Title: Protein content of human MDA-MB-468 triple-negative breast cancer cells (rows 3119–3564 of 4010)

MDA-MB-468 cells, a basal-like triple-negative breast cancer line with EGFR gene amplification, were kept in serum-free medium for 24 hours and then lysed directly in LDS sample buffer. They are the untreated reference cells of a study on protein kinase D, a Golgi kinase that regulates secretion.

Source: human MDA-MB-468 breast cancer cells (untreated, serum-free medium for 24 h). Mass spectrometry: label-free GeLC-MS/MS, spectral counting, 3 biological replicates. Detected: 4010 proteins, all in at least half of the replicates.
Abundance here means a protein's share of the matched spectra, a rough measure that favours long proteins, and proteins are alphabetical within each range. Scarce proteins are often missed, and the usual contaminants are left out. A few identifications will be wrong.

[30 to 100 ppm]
AAR2 [Q9Y312]
ABITRAM [Q9NX38]
ABLIM1 [O14639]
ABRAXAS2 [Q15018]
ACY1 [Q03154]
ADAM15 [Q13444]
AIF1L [Q9BQI0]
ALDH1L1 [O75891]
ALG13 [Q9NP73]
ALG9 [Q9H6U8]
ANKRD28/ANKRD44 [O15084]
ANKZF1 [Q9H8Y5]
ANO1 [Q5XXA6]
AP2S1 [P53680]
ARFGEF3 [Q5TH69]
ARHGAP8 [P85298]
ARPIN [Q7Z6K5]
ARVCF [O00192]
ASF1B [Q9NVP2]
ATG5 [Q9H1Y0]
ATP6V0A4 [Q9HBG4]
ATP9A [O75110]
AVL9 [Q8NBF6]
B2M [P61769]
BABAM2 [Q9NXR7]
BAD [Q92934]
BDH2 [Q9BUT1]
BEND3 [Q5T5X7]
BLOC1S1 [P78537]
BLOC1S4 [Q9NUP1]
BLTP3A [Q6BDS2]
BPGM [P07738]
BPHL [Q86WA6]
BPNT2 [Q9NX62]
BUD23 [O43709]
C6orf120 [Q7Z4R8]
CALB2 [P22676]
CAMSAP2 [Q08AD1]
CASP10 [Q92851]
CAV2 [P51636]
CBX8/CBX6 [Q9HC52]
CCDC12 [Q8WUD4]
CCDC22 [O60826]
CD81 [P60033]
CDK12 [Q9NYV4]
CDKAL1 [Q5VV42]
CEP43 [O95684]
CEP85 [Q6P2H3]
CFAP20 [Q9Y6A4]
CFDP1 [Q9UEE9]
CHCHD6 [Q9BRQ6]
CHD8/CHD6 [Q9HCK8]
CHMP1A [Q9HD42]
CHMP2B [Q9UQN3]
CHMP4A [Q9BY43]
CIAO2B [Q9Y3D0]
CIP2A [Q8TCG1]
CMSS1 [Q9BQ75]
CNNM4 [Q6P4Q7]
CNPY3 [Q9BT09]
COA4 [Q9NYJ1]
COASY [Q13057]
COMMD8 [Q9NX08]
CORO1A [P31146]
COX17 [Q14061]
CSTF2 [P33240]
CTCF [P49711]
CTSH [P09668]
CTTNBP2NL [Q9P2B4]
CUX1 [P39880]
CYBA [P13498]
CYP20A1 [Q6UW02]
DBR1 [Q9UK59]
DCTN4 [Q9UJW0]
DCTN5 [Q9BTE1]
DDI2 [Q5TDH0]
DHFR [P00374]
DHX37 [Q8IY37]
DIABLO [Q9NR28]
DLG5 [Q8TDM6]
DLGAP4 [Q9Y2H0]
DNAJC21 [Q5F1R6]
DRAP1 [Q14919]
DTD1 [Q8TEA8]
EFR3A [Q14156]
EGLN1/EGLN3 [Q9GZT9]
EIF1AD [Q8N9N8]
EIPR1 [Q53HC9]
ELOA [Q14241]
ELP3 [Q9H9T3]
EMC10 [Q5UCC4]
EPB41 [P11171]
EPB41L5/EPB41L4B [Q9HCM4]
EPHB2 [P29323]
EPHB4 [P54760]
EPN1/EPN3 [Q9Y6I3]
ERI1 [Q8IV48]
ERI3 [O43414]
ERLEC1 [Q96DZ1]
FAM177A1 [Q8N128]
FAM210A [Q96ND0]
FAM241B [Q96D05]
FAM91A1/LINC00869 [Q658Y4]
FBXO22 [Q8NEZ5]
FCHO2 [Q0JRZ9]
FHIP2A [Q5W0V3]
FMNL2 [Q96PY5]
FNBP1L [Q5T0N5]
FOXRED1 [Q96CU9]
GALNT2 [Q10471]
GAN [Q9H2C0]
GATD1 [Q8NB37]
GEMIN6 [Q8WXD5]
GFM2 [Q969S9]
GID8 [Q9NWU2]
GINS1 [Q14691]
GLIPR2 [Q9H4G4]
GNA11/GNA14 [P29992]
GOLGA7 [Q7Z5G4]
GOSR2 [O14653]
GPATCH1 [Q9BRR8]
GPX4 [P36969]
GSTM1 [P09488]
GTF2F1 [P35269]
GTF3C5 [Q9Y5Q8]
GYG1 [P46976]
HCCS [P53701]
HERC2 [O95714]
HGH1 [Q9BTY7]
HINT3 [Q9NQE9]
HYI [Q5T013]
ICMT [O60725]
IER3IP1 [Q9Y5U9]
IFI35 [P80217]
IFT27 [Q9BW83]
ILKAP [Q9H0C8]
ILVBL [A1L0T0]
INTS1 [Q8N201]
INTS10 [Q9NVR2]
INTS7 [Q9NVH2]
IPO11 [Q9UI26]
ITCH/WWP1/WWP2 [Q96J02]
ITSN2 [Q9NZM3]
JMJD6 [Q6NYC1]
KCTD1 [Q719H9]
KDSR [Q06136]
KGD4 [P82909]
KIF11 [P52732]
KIF1B/KIF1A [O60333]
KLC4 [Q9NSK0]
KNTC1 [P50748]
KRAS [P01116]
LAGE3 [Q14657]
LARP7 [Q4G0J3]
LLPH [Q9BRT6]
LRWD1 [Q9UFC0]
LSM1 [O15116]
LSM3 [P62310]
LSM8 [O95777]
LUC7L3 [O95232]
LY75/CD302 [O60449]
LYPLAL1 [Q5VWZ2]
LYZ [P61626]
LZIC [Q8WZA0]
MAD2L1 [Q13257]
MAP4K4 [O95819]
MAPK9/MAPK10 [P45984]
MARCHF5 [Q9NX47]
MBOAT2 [Q6ZWT7]
MCRIP1 [C9JLW8]
MED15 [Q96RN5]
MED17 [Q9NVC6]
MFF [Q9GZY8]
MFGE8 [Q08431]
MGA [Q8IWI9]
Mgu [P10746]
MIEF1 [L0R8F8]
MIX23 [Q4VC31]
MKLN1 [Q9UL63]
MOCS2 [O96007]
MPV17L2 [Q567V2]
MRPL18 [Q9H0U6]
MRPL28 [Q13084]
MRPS12 [O15235]
MRPS15 [P82914]
MRPS24 [Q96EL2]
MRPS33 [Q9Y291]
MRPS5 [P82675]
MSTO1 [Q9BUK6]
MTFP1 [Q9UDX5]
MTPAP [Q9NVV4]
MUC1 [P15941]
MYCBP [Q99417]
MYD88 [Q99836]
NAA35 [Q5VZE5]
NCK2 [O43639]
NDUFA11 [Q86Y39]
NDUFC2/NDUFC2-KCTD14 [O95298]
NDUFS5 [O43920]
NDUFS7 [O75251]
NECTIN2 [Q92692]
NFKBIB [Q15653]
NKTR [P30414]
NLE1 [Q9NVX2]
NOB1 [Q9ULX3]
NOL9 [Q5SY16]
NPM3 [O75607]
NSUN5/NSUN5P2/NSUN5P1 [Q96P11]
NT5DC2 [Q9H857]
NUDCD1 [Q96RS6]
NUSAP1 [Q9BXS6]
OCLN [Q16625]
OSBPL3/OSBPL6 [Q9H4L5]
OXSR1 [O95747]
PACS1 [Q6VY07]
PALS1 [Q8N3R9]
PARVA/PARVB [Q9NVD7]
PAWR [Q96IZ0]
PDIA5 [Q14554]
PDK3 [Q15120]
PEX19 [P40855]
PFN2 [P35080]
PHACTR4 [Q8IZ21]
PHAX [Q9H814]
PIP4K2C [Q8TBX8]
PLD3 [Q8IV08]
PLEKHF2 [Q9H8W4]
PLOD2 [O00469]
PMM2 [O15305]
POLD3 [Q15054]
POLR2C [P19387]
POMP [Q9Y244]
POP4 [O95707]
PPP1R11 [O60927]
PPP1R14C [Q8TAE6]
PPP1R18 [Q6NYC8]
PPP1R37 [O75864]
PRKAR1B [P31321]
PRPS1 [P60891]
PSMG4 [Q5JS54]
PTGR1 [Q14914]
PTP4A1 [Q93096]
PTPN6 [P29350]
PXN [P49023]
Q6ZSR9 – Uncharacterized protein FLJ45252
RAB27A [P51159]
RAB43 [Q86YS6]
RAI1 [Q7Z5J4]
RALGAPB [Q86X10]
RDH14 [Q9HBH5]
RELCH [Q9P260]
RGS10 [O43665]
RHOT2 [Q8IXI1]
RIDA [P52758]
RIMOC1 [A6NDU8]
RIOK2 [Q9BVS4]
RIPK1 [Q13546]
RMND5A [Q9H871]
RNF2 [Q99496]
RPF1 [Q9H9Y2]
RPIA [P49247]
RPP25L [Q8N5L8]
RPP40 [O75818]
RPTOR [Q8N122]
RRP8 [O43159]
SAP130 [Q9H0E3]
SDAD1 [Q9NVU7]
SELENOF [O60613]
SETD1A [O15047]
SETD3 [Q86TU7]
SHMT1 [P34896]
SIRT2 [Q8IXJ6]
SLC1A3 [P43003]
SLC27A4 [Q6P1M0]
SLC33A1 [O00400]
SLC38A2 [Q96QD8]
SLC44A1 [Q8WWI5]
SLC67A1 [Q96BI1]
SLC7A1/SLC7A2 [P30825]
SMARCA2 [P51531]
SMG7 [Q92540]
SNF8 [Q96H20]
SNX15 [Q9NRS6]
SOS1/SOS2 [Q07889]
SP1 [P08047]
SPAG7 [O75391]
SPEN [Q96T58]
SRGAP2/SRGAP2B/SRGAP2C [O75044]
STAMBP [O95630]
STARD10 [Q9Y365]
STAU2 [Q9NUL3]
STING1 [Q86WV6]
STX12 [Q86Y82]
STX4 [Q12846]
SURF4 [O15260]
SYNRG [Q9UMZ2]
TACC2 [O95359]
TAF15 [Q92804]
TAF9 [Q16594]
TARS2 [Q9BW92]
TBC1D15 [Q8TC07]
TDP2 [O95551]
TDRKH [Q9Y2W6]
TEP1 [Q99973]
TERF2 [Q15554]
THG1L [Q9NWX6]
THUMPD3 [Q9BV44]
TIMM22 [Q9Y584]
TLE5 [Q08117]
TMBIM1 [Q969X1]
TMED2 [Q15363]
TMEM106B [Q9NUM4]
TMEM11 [P17152]
TMEM167A [Q8TBQ9]
TMEM256 [Q8N2U0]
TMEM65 [Q6PI78]
TNRC6B [Q9UPQ9]
TOMM6 [Q96B49]
TOR1A [O14656]
TPBG [Q13641]
TRAM1 [Q15629]
TRAPPC1 [Q9Y5R8]
TRAPPC6A [O75865]
TRIM24 [O15164]
TRPM4 [Q8TD43]
TSPYL5 [Q86VY4]
TTC38 [Q5R3I4]
TTF2 [Q9UNY4]
TXN2 [Q99757]
TXNRD2 [Q9NNW7]
UBE2C [O00762]
UBE2T [Q9NPD8]
UNC119 [Q13432]
UQCRH/UQCRHL [P07919]
UQCRQ [O14949]
USP48 [Q86UV5]
UTP11 [Q9Y3A2]
UXT [Q9UBK9]
VANGL1 [Q8TAA9]
VPS13C [Q709C8]
VPS18 [Q9P253]
VTI1A [Q96AJ9]
VTI1B [Q9UEU0]
WAC [Q9BTA9]
WDR62 [O43379]
WIPF2 [Q8TF74]
YIPF3 [Q9GZM5]
YY1/ZFP42 [P25490]
ZMAT2 [Q96NC0]
ZNF106 [Q9H2Y7]
ZNF687 [Q8N1G0]
ZNF706 [Q9Y5V0]

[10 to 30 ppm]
ABI2 [Q9NYB9]
AKR1D1 [P51857]
ARGLU1 [Q9NWB6]
ARNT [P27540]
BICD2 [Q8TD16]
BRK1 [Q8WUW1]
C5orf24 [Q7Z6I8]
CAPN7 [Q9Y6W3]
CARD19 [Q96LW7]
CBR4 [Q8N4T8]
CCDC127 [Q96BQ5]
CCDC134 [Q9H6E4]
CD2BP2 [O95400]
CERS2 [Q96G23]
CIC [Q96RK0]
CNOT8 [Q9UFF9]
COBLL1 [Q53SF7]
COMMD10 [Q9Y6G5]
COX7A2 [P14406]
CYRIA [Q9H0Q0]
DCAF8 [Q5TAQ9]
DDX49 [Q9Y6V7]
DLGAP5 [Q15398]
ELOVL1 [Q9BW60]
ERC1 [Q8IUD2]
ERGIC3 [Q9Y282]
ESF1 [Q9H501]
FAM168A [Q92567]
GALNT7 [Q86SF2]
GEMIN2 [O14893]
GRHL2 [Q6ISB3]
HACD2 [Q6Y1H2]
HSP90AB4P [Q58FF6]
IBA57 [Q5T440]
IMP4 [Q96G21]
INTS6/INTS6L [Q9UL03]
INTS8 [Q75QN2]
KATNA1 [O75449]
KIAA1671 [Q9BY89]
KIF1C [O43896]
LEO1 [Q8WVC0]
LSM12 [Q3MHD2]
MIER1 [Q8N108]
MMADHC [Q9H3L0]
MPG [P29372]
MRPL10 [Q7Z7H8]
MSMO1 [Q15800]
NCOR1 [O75376]
NME3 [Q13232]
NR3C1 [P04150]
NRM [Q8IXM6]
NRP1 [O14786]
PDGFRB [P09619]
PIK3R1 [P27986]
PLAAT3 [P53816]
PPAT [Q06203]
PPP1R21 [Q6ZMI0]
PRAF2 [O60831]
RAB2B [Q8WUD1]
RASA1 [P20936]
RBM15B [Q8NDT2]
RBM4B [Q9BQ04]
RBMX2 [Q9Y388]
RBMXL1 [Q96E39]
RHOC [P08134]
RNF113A/RNF113B [O15541]
RWDD4 [Q6NW29]
SHROOM3 [Q8TF72]
SLC27A3 [Q5K4L6]
SOSTDC1 [Q6X4U4]
SOWAHC [Q53LP3]
STAM [Q92783]
STUB1 [Q9UNE7]
SUN2 [Q9UH99]
SUZ12 [Q15022]
TBC1D1 [Q86TI0]
TBC1D2 [Q9BYX2]
TERF2IP [Q9NYB0]
TIMM17B [O60830]
TMEM161A [Q9NX61]
TMEM70 [Q9BUB7]
TMEM87A [Q8NBN3]
TMF1 [P82094]
TOLLIP [Q9H0E2]
TPM2 [P07951]
TRIM23 [P36406]
UBXN2A [P68543]
USP16 [Q9Y5T5]
VARS2 [Q5ST30]
VMA12 [Q8N511]
WASHC4 [Q2M389]
YIF1B [Q5BJH7]
ZMIZ2 [Q8NF64]
ZNF346 [Q9UL40]